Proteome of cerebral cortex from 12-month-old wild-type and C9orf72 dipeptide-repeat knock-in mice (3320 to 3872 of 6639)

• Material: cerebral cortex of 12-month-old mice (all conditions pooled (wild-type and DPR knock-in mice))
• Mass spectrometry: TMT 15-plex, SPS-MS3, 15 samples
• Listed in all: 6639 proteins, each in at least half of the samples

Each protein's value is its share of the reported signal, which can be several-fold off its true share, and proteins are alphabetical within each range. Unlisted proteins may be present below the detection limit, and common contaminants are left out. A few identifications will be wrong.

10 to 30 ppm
• Alanine--tRNA ligase, mitochondrial (Aars2)
• Serine/threonine-protein kinase LMTK1 (Aatk)
• ABC-type oligopeptide transporter ABCB9 (Abcb9)
• ATP-binding cassette sub-family D member 2 (Abcd2)
• Putative protein-lysine deacylase ABHD14B (Abhd14b)
• Acyl-CoA-binding domain-containing protein 5 (Acbd5)
• Long-chain-fatty-acid--CoA ligase 5 (Acsl5)
• Adenylate cyclase type 3 (Adcy3)
• Adenylate cyclase type 8 (Adcy8)
• Activity-dependent neuroprotector homeobox protein (Adnp)
• ADP-dependent glucokinase (Adpgk)
• Proteasomal ubiquitin receptor ADRM1 (Adrm1)
• Aftiphilin (Aftph)
• Protein argonaute-1 (Ago1)
• 1-acyl-sn-glycerol-3-phosphate acyltransferase epsilon (Agpat5)
• Cytosolic carboxypeptidase 1 (Agtpbp1)
• Jouberin (Ahi1)
• Adenylate kinase 2, mitochondrial (Ak2)
• A-kinase anchor protein 7 isoform alpha (Akap7)
• A-kinase anchor protein 8-like (Akap8l)
• RAC-beta serine/threonine-protein kinase (Akt2)
• Amphoterin-induced protein 1 (Amigo1)
• AMP deaminase 3 (Ampd3)
• Ankyrin repeat domain-containing protein 13D (Ankrd13d)
• Ankyrin repeat domain-containing protein 63 (Ankrd63)
• Anoctamin-8 (Ano8)
• AP-3 complex subunit mu-1 (Ap3m1)
• AP-5 complex subunit zeta-1 (Ap5z1)
• Amyloid beta precursor protein binding family B member 1 (Apbb1)
• Methylthioribulose-1-phosphate dehydratase (Apip)
• Apolipoprotein C-I (Apoc1)
• Arf-GAP with Rho-GAP domain, ANK repeat and PH domain-containing protein 2 (Arap2)
• ADP-ribosylation factor 4 (Arf4)
• ADP-ribosylation factor GTPase-activating protein 3 (Arfgap3)
• Rho GTPase-activating protein 25 (Arhgap25)
• Rho GDP-dissociation inhibitor 2 (Arhgdib)
• Rho guanine nucleotide exchange factor 18 (Arhgef18)
• Rho guanine nucleotide exchange factor 9 (Arhgef9)
• AT-rich interactive domain-containing protein 1B (Arid1b)
• ADP-ribosylation factor-like protein 2 (Arl2)
• Acid-sensing ion channel 1 (Asic1)
• Aspartate beta-hydroxylase domain-containing protein 1 (Asphd1)
• Arginyl-tRNA--protein transferase 1 (Ate1)
• Attractin (Atrn)
• Ataxin-1 (Atxn1)
• Beta-1,3-glucosyltransferase (B3glct)
• Beclin-1 (Becn1)
• BCL2/adenovirus E1B 19 kDa protein-interacting protein 3 (Bnip3)
• BLOC-1-related complex subunit 5 (Borcs5)
• Bisphosphoglycerate mutase (Bpgm)
• Golgi-resident adenosine 3',5'-bisphosphate 3'-phosphatase (Bpnt2)
• BSD domain-containing protein 1 (Bsdc1)
• Transcription factor BTF3 (Btf3)
• eIF5-mimic protein 1 (Bzw2)
• Complement C1q subcomponent subunit C (C1qc)
• Voltage-dependent L-type calcium channel subunit alpha-1C (Cacna1c)
• Voltage-dependent calcium channel subunit alpha-2/delta-2 (Cacna2d2)
• Voltage-dependent L-type calcium channel subunit beta-1 (Cacnb1)
• Calcium/calmodulin-dependent protein kinase type 1 (Camk1)
• Calmodulin-binding transcription activator 1 (Camta1)
• Probable cysteine--tRNA ligase, mitochondrial (Cars2)
• Caskin-2 (Caskin2)
• Calpastatin (Cast)
• Cytosolic arginine sensor for mTORC1 subunit 2 (Castor2)
• Caveolae-associated protein 2 (Cavin2)
• E3 ubiquitin-protein ligase CBL (Cbl)
• Coiled-coil and C2 domain-containing protein 1B (Cc2d1b)
• Coiled-coil domain-containing protein 25 (Ccdc25)
• Coiled-coil domain-containing protein 85A (Ccdc85a)
• Cerebral cavernous malformations protein 2 homolog (Ccm2)
• Copper chaperone for superoxide dismutase (Ccs)
• Hsp90 co-chaperone Cdc37-like 1 (Cdc37l1)
• Cadherin-6 (Cdh6)
• CDK5 regulatory subunit-associated protein 3 (Cdk5rap3)
• Cyclin-dependent kinase inhibitor 1B (Cdkn1b)
• Centrin-2 (Cetn2)
• Cilia- and flagella-associated protein 36 (Cfap36)
• Complement factor H (Cfh)
• Charged multivesicular body protein 2a (Chmp2a)
• Muscarinic acetylcholine receptor M1 (Chrm1)
• Muscarinic acetylcholine receptor M3 (Chrm3)
• Chromatin target of PRMT1 protein (Chtop)
• Cold-inducible RNA-binding protein (Cirbp)
• CDGSH iron-sulfur domain-containing protein 3, mitochondrial (Cisd3)
• Protein CLEC16A (Clec16a)
• ATP-dependent clpX-like chaperone, mitochondrial (Clpx)
• Metal transporter CNNM1 (Cnnm1)
• CCR4-NOT transcription complex subunit 3 (Cnot3)
• Consortin (Cnst)
• Contactin-3 (Cntn3)
• Contactin-associated protein like 5-1 (Cntnap5a)
• Collagen alpha-2(IV) chain (Col4a2)
• COMM domain-containing protein 10 (Commd10)
• COMM domain-containing protein 8 (Commd8)
• COP9 signalosome complex subunit 7b (Cops7b)
• Atypical kinase COQ8A, mitochondrial (Coq8a)
• Coronin-6 (Coro6)
• Cytoplasmic polyadenylation element-binding protein 4 (Cpeb4)
• Copine-2 (Cpne2)
• Serine/threonine-protein phosphatase CPPED1 (Cpped1)
• Quinone oxidoreductase-like protein 2 (Cryzl2)
• Tyrosine-protein kinase CSK (Csk)
• CUB and sushi domain-containing protein 1 (Csmd1)
• Cleavage stimulation factor subunit 2 tau variant (Cstf2t)
• Cleavage stimulation factor subunit 3 (Cstf3)
• CBP80/20-dependent translation initiation factor (Ctif)
• Beta-catenin-like protein 1 (Ctnnbl1)
• Procathepsin L (Ctsl)
• Cathepsin Z (Ctsz)
• DDB1- and CUL4-associated factor 8 (Dcaf8)
• Dephospho-CoA kinase domain-containing protein (Dcakd)
• L-xylulose reductase (Dcxr)
• Aromatic-L-amino-acid decarboxylase (Ddc)
• Phospholipase DDHD1 (Ddhd1)
• Protein DDI1 homolog 2 (Ddi2)
• DENN domain-containing protein 5B (Dennd5b)
• GATOR1 complex protein DEPDC5 (Depdc5)
• Desmin (Des)
• DNA fragmentation factor subunit alpha (Dffa)
• ATP-dependent DNA/RNA helicase DHX36 (Dhx36)
• GTP-binding protein Di-Ras1 (Diras1)
• DnaJ homolog subfamily B member 12 (Dnajb12)
• DnaJ homolog subfamily C member 10 (Dnajc10)
• Mitochondrial import inner membrane translocase subunit TIM14 (Dnajc19)
• tRNA-dihydrouridine(47) synthase [NAD(P)(+)]-like (Dus3l)
• Evolutionarily conserved signaling intermediate in Toll pathway, mitochondrial (Ecsit)
• Enhancer of mRNA-decapping protein 3 (Edc3)
• Endothelial differentiation-related factor 1 (Edf1)
• Ephrin-B3 (Efnb3)
• Egl nine homolog 1 (Egln1)
• Eukaryotic translation initiation factor 1 (Eif1/Eif1b)
• Translation initiation factor eIF2B subunit alpha (Eif2b1)
• Translation initiation factor eIF2B subunit epsilon (Eif2b5)
• ELAV-like protein 3 (Elavl3)
• Protein ELFN1 (Elfn1)
• ELMO domain-containing protein 1 (Elmod1)
• Elongator complex protein 4 (Elp4)
• Embigin (Emb)
• ER membrane protein complex subunit 10 (Emc10)
• ER membrane protein complex subunit 2 (Emc2)
• Endonuclease G, mitochondrial (Endog)
• Glutamyl aminopeptidase (Enpep)
• Ectonucleotide pyrophosphatase/phosphodiesterase family member 5 (Enpp5)
• Transcription and mRNA export factor ENY2 (Eny2)
• Ephrin type-A receptor 7 (Epha7)
• Epidermal growth factor receptor kinase substrate 8-like protein 2 (Eps8l2)
• Erbin (Erbin)
• ERO1-like protein alpha (Ero1a)
• Ethanolamine-phosphate phospho-lyase (Etnppl)
• Ecotropic viral integration site 5 protein (Evi5)
• FAS-associated factor 1 (Faf1)
• Protein lifeguard 2 (Faim2)
• Protein FAM91A1 (Fam91a1)
• Protein FAM98A (Fam98a)
• RNA 2'-O-methyltransferase FBLL1 (Fbll1)
• F-BAR domain only protein 2 (Fcho2)
• Ferredoxin-2, mitochondrial (Fdx2)
• NADPH:adrenodoxin oxidoreductase, mitochondrial (Fdxr)
• FHF complex subunit HOOK-interacting protein 1B (Fhip1b)
• FHF complex subunit HOOK interacting protein 2A (Fhip2a)
• Glutamate carboxypeptidase 2 (Folh1)
• Forkhead box protein K1 (Foxk1)
• FSD1-like protein (Fsd1l)
• FXYD domain-containing ion transport regulator 6 (Fxyd6)
• GRB2-associated-binding protein 1 (Gab1)
• Gamma-aminobutyric acid receptor subunit beta-3 (Gabrb3)
• UDP-glucose 4-epimerase (Gale)
• N-acetylgalactosamine kinase (Galk2)
• Glutamyl-tRNA(Gln) amidotransferase subunit B, mitochondrial (Gatb)
• Glycine amidinotransferase, mitochondrial (Gatm)
• Vitamin D-binding protein (Gc)
• Golgi to ER traffic protein 4 homolog (Get4)
• Glucose-fructose oxidoreductase domain-containing protein 1 (Gfod1)
• GDP-L-fucose synthase (Gfus)
• Growth hormone-inducible transmembrane protein (Ghitm)
• Glucose-induced degradation protein 8 homolog (Gid8)
• Mannose-1-phosphate guanylyltransferase regulatory subunit alpha (Gmppa)
• GMP reductase 2 (Gmpr2)
• Guanine nucleotide-binding protein G(i) subunit alpha-3 (Gnai3)
• Golgin subfamily A member 7B (GOLGA7B)
• Golgi phosphoprotein 3 (Golph3)
• GPI-anchor transamidase component GPAA1 (Gpaa1)
• Probable G-protein coupled receptor 162 (Gpr162)
• G-protein coupled receptor 37-like 1 (Gpr37l1)
• G-protein coupled receptor family C group 5 member B (Gprc5b)
• Glutamate receptor 4 (Gria4)
• Glutamate receptor ionotropic, delta-1 (Grid1)
• Glutamate receptor ionotropic, kainate 2 (Grik2)
• G protein-coupled receptor kinase 3 (Grk3)
• G protein-coupled receptor kinase 6 (Grk6)
• Metabotropic glutamate receptor 8 (Grm8)
• General transcription factor IIF subunit 1 (Gtf2f1)
• Glycogen [starch] synthase, muscle (Gys1)
• Histone H1.5 (H1-5)
• HBS1-like protein (Hbs1l)
• Holocytochrome c-type synthase (Hccs)
• Histone deacetylase 4 (Hdac4)
• Histone deacetylase 5 (Hdac5)
• Haloacid dehalogenase-like hydrolase domain-containing 5 (Hdhd5)
• High mobility group nucleosome-binding domain-containing protein 3 (Hmgn3)
• Iron-sulfur cluster co-chaperone protein HscB (Hscb)
• 11-beta-hydroxysteroid dehydrogenase 1 (Hsd11b1)
• Serine protease HTRA1 (Htra1)
• Hydrocephalus-inducing protein (Hydin)
• Intraflagellar transport protein 22 homolog (Ift22)
• Insulin-like growth factor 1 receptor (Igf1r)
• Cation-independent mannose-6-phosphate receptor (Igf2r)
• Immunoglobulin kappa constant (Igkc)
• Protein Red (Ik)
• 2-hydroxyacyl-CoA lyase 2 (Ilvbl)
• Integrator complex subunit 13 (IntS13)
• Isochorismatase domain-containing protein 1 (Isoc1)
• Integrin alpha-1 (Itga1)
• Integrin alpha-6 (Itga6)
• Integrin alpha-M (Itgam)
• Integrin beta-2 (Itgb2)
• Integral membrane protein 2B (Itm2b)
• Janus kinase and microtubule-interacting protein 3 (Jakmip3)
• Voltage-gated potassium channel subunit beta-1 (Kcnab1)
• Voltage-gated potassium channel KCNC2 (Kcnc2)
• Voltage-gated potassium channel KCNC3 (Kcnc3)
• A-type voltage-gated potassium channel KCND3 (Kcnd3)
• Voltage-gated inwardly rectifying potassium channel KCNH7 (Kcnh7)
• G protein-activated inward rectifier potassium channel 1 (Kcnj3)
• G protein-activated inward rectifier potassium channel 3 (Kcnj9)
• Potassium channel subfamily T member 1 (Kcnt1)
• BTB/POZ domain-containing protein KCTD4 (Kctd4)
• 3-ketodihydrosphingosine reductase (Kdsr)
• Dyslexia-associated protein KIAA0319-like protein (Kiaa0319l)
• Kinesin-like protein KIF1B (Kif1b)
• Mast/stem cell growth factor receptor Kit (Kit)
• Kinesin light chain 4 (Klc4)
• Kinase suppressor of Ras 2 (Ksr2)
• Kynurenine--oxoglutarate transaminase 3 (Kyat3)
• Endoribonuclease LACTB2 (Lactb2)
• Lysocardiolipin acyltransferase 1 (Lclat1)
• LIM domain and actin-binding protein 1 (Lima1)
• LIM domain-containing protein 2 (Limd2)
• Protein lin-7 homolog C (Lin7c)
• Vesicular integral-membrane protein VIP36 (Lman2)
• Lysophospholipid acyltransferase LPCAT4 (Lpcat4)
• Leucine-rich repeat and fibronectin type III domain-containing protein 1 (Lrfn1)
• Volume-regulated anion channel subunit LRRC8B (Lrrc8b)
• Leucine-rich repeat transmembrane neuronal protein 1 (Lrrtm1)
• E3 ubiquitin-protein ligase LRSAM1 (Lrsam1)
• Protein LSM14 homolog A (Lsm14a)
• Protein LSM14 homolog B (Lsm14b)
• U6 snRNA-associated Sm-like protein LSm8 (Lsm8)
• E3 ubiquitin-protein ligase listerin (Ltn1)
• E3 ubiquitin-protein transferase MAEA (Maea)
• Protein mago nashi homolog (Magoh/Magohb)
• m-AAA protease-interacting protein 1, mitochondrial (Maip1)
• MARCKS-related protein (Marcksl1)
• Methyl-CpG-binding domain protein 3 (Mbd3)
• Cell surface glycoprotein MUC18 (Mcam)
• Magnesium-dependent phosphatase 1 (Mdp1)
• Myocyte-specific enhancer factor 2D (Mef2d)
• Protein MEMO1 (Memo1)
• E3 ubiquitin-protein ligase MGRN1 (Mgrn1)
• E3 ubiquitin-protein ligase MIB1 (Mib1)
• E3 ubiquitin-protein ligase MIB2 (Mib2)
• MICAL-like protein 1 (Micall1)
• MICOS complex subunit Mic10 (Micos10)
• Migration and invasion enhancer 1 (Mien1)
• Ubiquitin carboxyl-terminal hydrolase MINDY-2 (Mindy2)
• Multiple inositol polyphosphate phosphatase 1 (Minpp1)
• GATOR2 complex protein MIOS (Mios)
• Protein MIX23 (Mix23)
• Target of rapamycin complex subunit LST8 (Mlst8)
• Malonyl-CoA decarboxylase, mitochondrial (Mlycd)
• MMS19 nucleotide excision repair protein homolog (Mms19)
• Mitochondrial inner membrane protein Mpv17 (Mpv17)
• Large ribosomal subunit protein uL11m (Mrpl11)
• Large ribosomal subunit protein uL13m (Mrpl13)
• Large ribosomal subunit protein uL14m (Mrpl14)
• Large ribosomal subunit protein uL15m (Mrpl15)
• Large ribosomal subunit protein uL24m (Mrpl24)
• Large ribosomal subunit protein bL28m (Mrpl28)
• Large ribosomal subunit protein mL38 (Mrpl38)
• Large ribosomal subunit protein mL40 (Mrpl40)
• Large ribosomal subunit protein mL45 (Mrpl45)
• Small ribosomal subunit protein bS16m (Mrps16)
• Small ribosomal subunit protein mS26 (Mrps26)
• Large ribosomal subunit protein mL65 (Mrps30)
• Small ribosomal subunit protein mS31 (Mrps31)
• Small ribosomal subunit protein mS35 (Mrps35)
• Ribosome-recycling factor, mitochondrial (Mrrf)
• Cytochrome c oxidase subunit 1 (Mtco1)
• Phosphatidylinositol-3,5-bisphosphate 3-phosphatase MTMR6 (Mtmr6)
• Poly(A) RNA polymerase, mitochondrial (Mtpap)
• Myosin light chain 6B (Myl6b)
• N-alpha-acetyltransferase 10 (Naa10)
• N-alpha-acetyltransferase 20 (Naa20)
• N-alpha-acetyltransferase 50 (Naa50)
• NAC-alpha domain-containing protein 1 (Nacad)
• N-acetyl-D-glucosamine kinase (Nagk)
• N-acylneuraminate-9-phosphatase (Nanp)
• Nuclear cap-binding protein subunit 1 (Ncbp1)
• Nuclear receptor corepressor 2 (Ncor2)
• NADH dehydrogenase [ubiquinone] 1 alpha subcomplex subunit 3 (Ndufa3)
• Acyl carrier protein, mitochondrial (Ndufab1)
• NADH dehydrogenase [ubiquinone] 1 alpha subcomplex assembly factor 3 (Ndufaf3)
• Arginine-hydroxylase NDUFAF5, mitochondrial (Ndufaf5)
• Serine/threonine-protein kinase Nek7 (Nek7)
• Ribosome quality control complex subunit NEMF (Nemf)
• Merlin (Nf2)
• Nuclear factor 1 X-type (Nfix)
• Nidogen-2 (Nid2)
• NF-kappa-B inhibitor-interacting Ras-like protein 1 (Nkiras1)
• Neuroligin-1 (Nlgn1)
• Neuroligin 4-like (Nlgn4l)
• Nocturnin (Noct)
• NPC intracellular cholesterol transporter 1 (Npc1)
• NPC intracellular cholesterol transporter 2 (Npc2)
• Glucocorticoid receptor (Nr3c1)
• Cytosolic purine 5'-nucleotidase (Nt5c2)
• 7-methylguanosine phosphate-specific 5'-nucleotidase (Nt5c3b)
• 5'(3')-deoxyribonucleotidase, mitochondrial (Nt5m)
• NT-3 growth factor receptor (Ntrk3)
• Nucleobindin-2 (Nucb2)
• ADP-ribose pyrophosphatase, mitochondrial (Nudt9)
• FMR1-interacting protein NUFIP2 (Nufip2)
• Nuclear pore complex protein Nup214 (Nup214)
• Nucleoporin Nup37 (Nup37)
• Nuclear pore glycoprotein p62 (Nup62)
• Nuclear pore complex protein Nup88 (Nup88)
• Nuclear RNA export factor 1 (Nxf1)
• Neuronal tyrosine-phosphorylated phosphoinositide-3-kinase adapter 2 (Nyap2)
• Opioid growth factor receptor (Ogfr)
• Noelin-3 (Olfm3)
• Osteoclast-stimulating factor 1 (Ostf1)
• Deubiquitinase OTUD6B (Otud6b)
• Protein PALS1 (Pals1)
• Mitochondrial import inner membrane translocase subunit TIM16 (Pam16)
• Peroxisomal N(1)-acetyl-spermine/spermidine oxidase (Paox)
• Bifunctional 3'-phosphoadenosine 5'-phosphosulfate synthase 1 (Papss1)
• Probable proline--tRNA ligase, mitochondrial (Pars2)
• Alpha-parvin (Parva)
• Protein PBDC1 (Pbdc1)
• High affinity cAMP-specific and IBMX-insensitive 3',5'-cyclic phosphodiesterase 8B (Pde8b)
• PDZ domain-containing protein 8 (Pdzd8)
• Protein pelota homolog (Pelo)
• Peroxisomal targeting signal 1 receptor (Pex5)
• Prefoldin subunit 1 (Pfdn1)
• Prefoldin subunit 2 (Pfdn2)
• PiggyBac transposable element-derived protein 5 (Pgbd5)
• PHD finger protein 20-like protein 1 (Phf20l1)
• Phosphoethanolamine/phosphocholine phosphatase (Phospho1)
• Phosphatidylinositol 4-kinase beta (Pi4kb)
• GPI-anchor transamidase component PIGS (Pigs)
• Phosphatidylinositol 3-kinase regulatory subunit beta (Pik3r2)
• Phosphatidylinositol 4-phosphate 5-kinase type-1 alpha (Pip5k1a)
• Pirin (Pir)
• cAMP-dependent protein kinase inhibitor alpha (Pkia)
• Perilipin-4 (Plin4)
• Plasmolipin (Pllp)
• Pleiotropic regulator 1 (Plrg1)
• Phosphomannomutase 2 (Pmm2)
• Probable thioesterase PNKD (Pnkd)
• Patatin-like phospholipase domain-containing protein 6 (Pnpla6)
• Polymerase delta-interacting protein 2 (Poldip2)
• Protoporphyrinogen oxidase (Ppox)
• Protein phosphatase inhibitor 2 (Ppp1r2)
• Lysosomal Pro-X carboxypeptidase (Prcp)
• Interferon-inducible double-stranded RNA-dependent protein kinase activator A (Prkra)
• U4/U6 small nuclear ribonucleoprotein Prp3 (Prpf3)
• U4/U6 small nuclear ribonucleoprotein Prp31 (Prpf31)
• Ribose-phosphate pyrophosphokinase 2 (Prps2)
• Protein PRRC2B (Prrc2b)
• Proteasome activator complex subunit 2 (Psme2)
• Small ribosomal subunit protein mS39 (Ptcd3)
• Phosphatidylinositol 3,4,5-trisphosphate 3-phosphatase and dual-specificity protein phosphatase PTEN (Pten)
• Protein tyrosine phosphatase type IVA 2 (Ptp4a2)
• Tyrosine-protein phosphatase non-receptor type 1 (Ptpn1)
• Tyrosine-protein phosphatase non-receptor type 3 (Ptpn3)
• Receptor-type tyrosine-protein phosphatase-like N (Ptprn)
• Receptor-type tyrosine-protein phosphatase T (Ptprt)
• Putative peptidyl-tRNA hydrolase PTRHD1 (Ptrhd1)
• Glycogen phosphorylase, liver form (Pygl)
• Uncharacterized protein C1orf198 homolog (Q8C3W1)
• Protein C1orf43 homolog (Q8R092)
• Protein Njmu-R1 (Q9CYI0)
• Glutamyl-tRNA(Gln) amidotransferase subunit A, mitochondrial (Qrsl1)
• Ras-related protein Rab-30 (Rab30)
• Ras-related protein Rab-9B (Rab9b)
• Geranylgeranyl transferase type-2 subunit beta (Rabggtb)
• UV excision repair protein RAD23 homolog A (Rad23a)
• RalA-binding protein 1 (Ralbp1)
• Ran-binding protein 6 (Ranbp6)
• Probable arginine--tRNA ligase, mitochondrial (Rars2)
• RAS guanyl-releasing protein 1 (Rasgrp1)
• RNA-binding protein 10 (Rbm10)
• RNA-binding protein 12 (Rbm12)
• RNA-binding protein 15 (Rbm15)
• RNA binding motif protein, X-linked-like-1 (Rbmxl1)
• E3 ubiquitin-protein ligase RBX1 (Rbx1)
• Retinol dehydrogenase 13 (Rdh13)
• RILP-like protein 1 (Rilpl1)
• Retinaldehyde-binding protein 1 (Rlbp1)
• Required for meiotic nuclear division protein 1 homolog (Rmnd1)
• E3 ubiquitin-protein ligase RNF123 (Rnf123)
• RING finger protein 141 (Rnf141)
• E3 ubiquitin-protein ligase RNF31 (Rnf31)
• E3 ubiquitin-protein ligase BRE1B (Rnf40)
• RNA-binding protein with serine-rich domain 1 (Rnps1)
• RNA polymerase II-associated protein 3 (Rpap3)
• Ribosomal protein eL22-like 1 (Rpl22l1)
• Large ribosomal subunit protein eL42 (Rpl36a)
• Small ribosomal subunit protein uS19 (Rps15)
• Small ribosomal subunit protein eS21 (Rps21)
• Small ribosomal subunit protein uS12 (Rps23)
• Ras-related GTP-binding protein A (Rraga)
• Rhotekin (Rtkn)
• Protein S100-A13 (S100a13)
• Protein S100-A6 (S100a6)
• Sphingosine 1-phosphate receptor 1 (S1pr1)
• Small COPII coat GTPase SAR1B (Sar1b)
• Serine--tRNA ligase, mitochondrial (Sars2)
• Secretory carrier-associated membrane protein 4 (Scamp4)
• Sodium channel protein type 8 subunit alpha (Scn8a)
• Protein SCO1 homolog, mitochondrial (Sco1)
• Scrapie-responsive protein 1 (Scrg1)
• Syndecan-4 (Sdc4)
• Stromal cell-derived factor 2-like protein 1 (Sdf2l1)
• Signal peptidase complex catalytic subunit SEC11A (Sec11a)
• Signal peptidase complex catalytic subunit SEC11C (Sec11c)
• Protein transport protein Sec61 subunit alpha isoform 1 (Sec61a1)
• Protein transport protein Sec61 subunit beta (Sec61b)
• Translocation protein SEC62 (Sec62)
• Translocation protein SEC63 homolog (Sec63)
• Selenoprotein F (Selenof)
• Protein adenylyltransferase SelO, mitochondrial (Selenoo)
• O-phosphoseryl-tRNA(Sec) selenium transferase (Sepsecs)
• Alpha-1-antitrypsin 1-1 (Serpina1a/Serpina1c)
• Antithrombin-III (Serpinc1)
• Glia-derived nexin (Serpine2)
• Serpin H1 (Serpinh1)
• Seizure 6-like protein (Sez6l)
• SH2B adapter protein 1 (Sh2b1)
• Shiftless antiviral inhibitor of ribosomal frameshifting protein homolog (Shfl)
• Protein shisa-9 (Shisa9)
• Shootin-1 (Shtn1)
• Paired amphipathic helix protein Sin3a (Sin3a)
• Monocarboxylate transporter 1 (Slc16a1)
• Sodium-dependent phosphate transporter 2 (Slc20a2)
• Mitochondrial dicarboxylate carrier (Slc25a10)
• Mitochondrial thiamine pyrophosphate carrier (Slc25a19)
• Zinc transporter ZIP6 (Slc39a6)
• Anion exchange protein 3 (Slc4a3)
• Electroneutral sodium bicarbonate exchanger 1 (Slc4a8)
• Sodium- and chloride-dependent glycine transporter 1 (Slc6a9)
• Mothers against decapentaplegic homolog 4 (Smad4)
• SWI/SNF-related matrix-associated actin-dependent regulator of chromatin subfamily A member 4 (Smarca4)
• SWI/SNF-related matrix-associated actin-dependent regulator of chromatin subfamily B member 1 (Smarcb1)
• Serine/threonine-protein kinase SMG1 (Smg1)
• Sphingomyelin phosphodiesterase 4 (Smpd4)
• Protein-lysine N-trimethyltransferase SMYD5 (Smyd5)
• Gamma-synuclein (Sncg)
• Small nuclear ribonucleoprotein G (Snrpg)
• Beta-2-syntrophin (Sntb2)
• Sorting nexin-16 (Snx16)
• Spermatogenesis-associated protein 2 (Spata2)
• Signal peptidase complex subunit 2 (Spcs2)
• Striated muscle-specific serine/threonine-protein kinase (Speg)
• Sphingosine kinase 2 (Sphk2)
• Testican-1 (Spock1)
• Testican-2 (Spock2)
• Signal recognition particle 14 kDa protein (Srp14)
• Signal recognition particle 9 kDa protein (Srp9)
• SRSF protein kinase 1 (Srpk1)
• Translocon-associated protein subunit gamma (Ssr3)
• STAM-binding protein (Stambp)
• Signal transducer and activator of transcription 5B (Stat5b/Stat5a)
• Double-stranded RNA-binding protein Staufen homolog 1 (Stau1)
• Double-stranded RNA-binding protein Staufen homolog 2 (Stau2)
• Serine/threonine-protein kinase 25 (Stk25)
• STE20-related kinase adapter protein alpha (Strada)
• Protein stum homolog (Stum)
• Syntaxin-4 (Stx4)
• Small ubiquitin-related modifier 1 (Sumo1)
• Synaptotagmin-like protein 2 (Sytl2)
• Phosphatidate cytidylyltransferase, mitochondrial (Tamm41)
• TBC1 domain family member 22A (Tbc1d22a)
• TBC1 domain family member 5 (Tbc1d5)
• Tubulin-specific chaperone cofactor E-like protein (Tbcel)
• Serine/threonine-protein kinase TBK1 (Tbk1)
• FAST kinase domain-containing protein 4 (Tbrg4)
• Ribosome quality control complex subunit TCF25 (Tcf25)
• T-complex protein 11-like protein 1 (Tcp11l1)
• Teneurin-1 (Tenm1)
• Calcineurin B homologous protein 3 (Tesc)
• Testis-expressed protein 264 homolog (Tex264)
• Transforming growth factor-beta receptor-associated protein 1 (Tgfbrap1)
• Transmembrane 9 superfamily member 4 (Tm9sf4)
• Transmembrane and coiled-coil domains protein 1 (Tmcc1)
• Transmembrane emp24 domain-containing protein 4 (Tmed4)
• Transmembrane protein 104 (Tmem104)
• Transmembrane protein 160 (Tmem160)
• Transmembrane protein 201 (Tmem201)
• Transmembrane protein 214 (Tmem214)
• Transmembrane protein 245 (Tmem245)
• Novel acetylcholine receptor chaperone (Tmem35a)
• DGAT1/2-independent enzyme synthesizing storage lipids (Tmem68)
• Tumor necrosis factor receptor superfamily member 21 (Tnfrsf21)
• Trinucleotide repeat-containing gene 6B protein (Tnrc6b)
• Tensin-3 (Tns3)
• Mitochondrial import receptor subunit TOM20 homolog (Tomm20)
• Torsin-1A-interacting protein 1 (Tor1aip1)
• Trophoblast glycoprotein (Tpbg)
• Thiopurine S-methyltransferase (Tpmt)
• Trafficking protein particle complex subunit 1 (Trappc1)
• Trafficking protein particle complex subunit 13 (Trappc13)
• TSC22 domain family protein 1 (Tsc22d1)
• Tetraspanin-2 (Tspan2)
• Tetratricopeptide repeat protein 9A (Ttc9)
• Tetratricopeptide repeat protein 9B (Ttc9b)
• Tubulin--tyrosine ligase (Ttl)
• Tubby-related protein 3 (Tulp3)
• Tumor suppressor candidate 2 (Tusc2)
• Alpha-taxilin (Txlna)
• Thioredoxin domain-containing protein 12 (Txndc12)
• Ubiquitin-associated and SH3 domain-containing protein B (Ubash3b)
• Ubiquitin-conjugating enzyme E2 E2 (Ube2e2/Ube2e3)
• Ubiquitin-conjugating enzyme E2 Q1 (Ube2q1)
• Ubiquilin-4 (Ubqln4)
• Ubiquitin domain-containing protein 2 (Ubtd2)
• UBX domain-containing protein 2B (Ubxn2b)
• UBX domain-containing protein 4 (Ubxn4)
• Uridine-cytidine kinase-like 1 (Uckl1)
• Ufm1-specific protease 2 (Ufsp2)
• Uridine 5'-monophosphate synthase (Umps)
• Netrin receptor UNC5A (Unc5a)
• Protein unc-80 homolog (Unc80)
• Ubiquitin carboxyl-terminal hydrolase 19 (Usp19)
• Very low-density lipoprotein receptor (Vldlr)
• Vacuolar protein-sorting-associated protein 25 (Vps25)
• Vacuolar protein-sorting-associated protein 36 (Vps36)
• VPS9 domain-containing protein 1 (Vps9d1)
• Actin-binding protein WASF2 (Wasf2)
• WW domain-binding protein 11 (Wbp11)
• WD repeat domain phosphoinositide-interacting protein 3 (Wdr45b)
• WD repeat-containing protein 5 (Wdr5)
• Methylosome protein WDR77 (Wdr77)
• WD repeat-containing protein 81 (Wdr81)
• XK-related protein 4 (Xkr4)
• Xaa-Pro aminopeptidase 3 (Xpnpep3)
• Exportin-T (Xpot)
• Y-box-binding protein 1 (Ybx1)
• 3'-5' RNA helicase YTHDC2 (Ythdc2)
• YTH domain-containing family protein 2 (Ythdf2)
• DBIRD complex subunit ZNF326 (Znf326)
• Zinc finger protein 330 (Znf330)
• Zinc finger protein ZPR1 (Zpr1)